== Proteins in sucrose-cushion ribosome pellets from untreated human SW1353 chondrosarcoma cells (rows 1–181 of 362) ==

SW1353 is a human chondrosarcoma cell line often used as a model for chondrocytes. Cells were briefly treated with cycloheximide to freeze ribosomes on their mRNAs. The cytoplasmic fraction was then spun through a sucrose cushion with low salt, so the pellet keeps ribosome-associated proteins as well as core ribosomal subunits. These are the untreated control cells from a study of how TGF-β stimulation alters ribosome composition and translation.

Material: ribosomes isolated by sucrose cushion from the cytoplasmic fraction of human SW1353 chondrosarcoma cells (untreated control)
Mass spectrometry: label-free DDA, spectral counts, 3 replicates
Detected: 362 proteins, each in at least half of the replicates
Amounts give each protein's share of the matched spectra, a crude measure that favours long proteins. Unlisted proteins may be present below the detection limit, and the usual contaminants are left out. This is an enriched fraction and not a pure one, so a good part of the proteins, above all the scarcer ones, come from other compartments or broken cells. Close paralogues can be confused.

gene	amount (%)	found in
MYH9	4.8	3/3
CLTC	2.4	3/3
FLNA	2.2	3/3
MVP	2	3/3
ACTB	1.7	3/3
SND1	1.6	3/3
RRBP1	1.3	3/3
EIF3A	1	3/3
SERBP1	0.93	3/3
SYNCRIP	0.9	3/3
HDLBP	0.89	3/3
RPL5	0.88	3/3
RPS3A	0.88	3/3
RPL3	0.86	3/3
IQGAP1	0.81	3/3
NCL	0.79	3/3
RPS3	0.77	3/3
RACK1	0.75	3/3
RPS4X	0.73	3/3
RPS2	0.73	3/3
RPL10A	0.73	3/3
RPLP0	0.72	3/3
RPS7	0.72	3/3
RPL4	0.7	3/3
EIF3C	0.7	3/3
PABPC1	0.69	3/3
EPRS1	0.68	3/3
RPL7	0.67	3/3
FARSB	0.67	3/3
RPS12	0.66	3/3
CKAP4	0.62	3/3
AP2B1	0.62	3/3
SERPINH1	0.62	3/3
HNRNPU	0.61	3/3
PA2G4	0.59	3/3
ILF3	0.59	3/3
TRIM25	0.59	3/3
RPL7A	0.56	3/3
RPS17	0.56	3/3
RPL17	0.56	3/3
FARSA	0.54	3/3
RPS11	0.53	3/3
RPS5	0.51	3/3
AP2A1	0.49	3/3
EIF3B	0.49	3/3
PRKDC	0.49	3/3
RPSA2	0.48	3/3
RPS18	0.48	3/3
XRCC5	0.48	3/3
RPS8	0.47	3/3
RPL23A	0.47	3/3
RPL10	0.47	3/3
EEF1A1	0.46	3/3
IGF2BP2	0.45	3/3
EIF3H	0.45	3/3
RPS9	0.45	3/3
RPS19	0.44	3/3
RPL8	0.44	3/3
CAVIN1	0.43	3/3
RPL6	0.43	3/3
RPL13A	0.43	3/3
RPL12	0.43	3/3
RPS10	0.42	3/3
RPLP2	0.42	3/3
CCDC124	0.42	3/3
COL5A1	0.42	3/3
RPS27A	0.42	3/3
RPL9	0.41	3/3
IARS1	0.4	3/3
QARS1	0.4	3/3
AP2M1	0.4	3/3
YBX1	0.4	3/3
EIF3I	0.4	3/3
RPS20	0.39	3/3
RPL15	0.39	3/3
XRCC6	0.38	3/3
EIF3L	0.38	3/3
MYL6	0.37	3/3
RPL35A	0.36	3/3
RPS13	0.36	3/3
NPM1	0.35	3/3
RPL30	0.35	3/3
RPL27	0.35	3/3
RPL31	0.35	3/3
RPS15	0.35	3/3
ABCF1	0.35	3/3
DDX3X	0.34	3/3
LARS1	0.34	3/3
RPS6	0.34	3/3
FXR1	0.34	3/3
RPS14	0.34	3/3
EEF1G	0.33	3/3
RPS21	0.33	3/3
RPL21	0.33	3/3
HNRNPM	0.33	3/3
RPL23	0.33	3/3
RPL18A	0.32	3/3
AP3D1	0.32	3/3
STAU1	0.31	3/3
RARS1	0.31	3/3
MTHFD1	0.31	3/3
COL1A2	0.31	3/3
KTN1	0.31	2/3
RPL34	0.31	3/3
RPS16	0.3	3/3
RPS15A	0.3	3/3
DDX1	0.3	3/3
HNRNPR	0.29	3/3
DARS1	0.29	3/3
EIF5B	0.28	3/3
RPL11	0.28	3/3
FAM120A	0.28	3/3
ABCF2	0.28	3/3
ILF2	0.28	3/3
MYL12A	0.28	3/3
PTBP1	0.28	3/3
DNAJC13	0.28	3/3
EIF3J	0.28	3/3
EEF1D	0.28	3/3
EIF2S1	0.27	3/3
EIF3E	0.27	3/3
RPS24	0.27	3/3
CAPRIN1	0.27	3/3
RPS23	0.26	3/3
ASCC3	0.26	3/3
RPL24	0.26	3/3
EIF4G1	0.26	3/3
PKM	0.25	2/3
COL6A3	0.25	3/3
RPL28	0.25	3/3
TPM1	0.25	3/3
CLTA	0.24	3/3
LRRC59	0.24	3/3
RPL14	0.24	3/3
RPL22	0.24	3/3
EIF3D	0.24	3/3
PNMA5	0.23	3/3
RPL26	0.23	3/3
HNRNPK	0.23	3/3
EIF3M	0.23	3/3
RPL13	0.23	3/3
FLNC	0.22	3/3
EIF2S3	0.22	3/3
CYFIP1	0.22	3/3
TUBB	0.22	3/3
EXOC1	0.22	3/3
KARS1	0.22	3/3
GLUD1	0.21	3/3
GYS1	0.21	3/3
RPL27A	0.21	3/3
RTCB	0.21	3/3
EIF3K	0.21	3/3
DHX9	0.2	3/3
MYH10	0.2	3/3
CAV1	0.2	3/3
AP3B1	0.2	3/3
MAP1B	0.2	3/3
RPLP1	0.2	3/3
EIF4A1	0.2	3/3
TPM4	0.2	3/3
RPN1	0.19	3/3
EIF4A3	0.19	3/3
HSPA8	0.19	3/3
SRP68	0.19	3/3
HNRNPA1	0.19	3/3
RPL36A	0.19	3/3
RPL32	0.19	3/3
EEF1B2	0.18	3/3
HSPA5	0.18	3/3
RPL38	0.18	3/3
RPS28	0.18	3/3
RPL37A	0.17	3/3
VIM	0.17	3/3
AIMP1	0.17	3/3
DYNC1H1	0.17	3/3
RPL19	0.17	3/3
ENO1	0.17	3/3
AP2S1	0.16	2/3
RPN2	0.16	3/3
TUBA1B	0.16	3/3
MARS1	0.16	3/3

Besides many core small- and large-subunit ribosomal proteins, the pellet carries translation initiation factor eIF3 subunits, PABPC1, SERBP1 and tRNA ligases such as EPRS1 and FARSA/FARSB, which fits actively translating ribosomes. ER-linked proteins (RRBP1, CKAP4, SERPINH1) are also present, which points to membrane-bound ribosomes. Large cytoskeletal and vault proteins (MYH9, FLNA, CLTC, MVP) also sediment with the pellet, and counting spectra tends to favour large proteins, so their high rank reflects a crude preparation rather than ribosome structure. Values are each protein's share of the sample's spectra, not absolute amounts.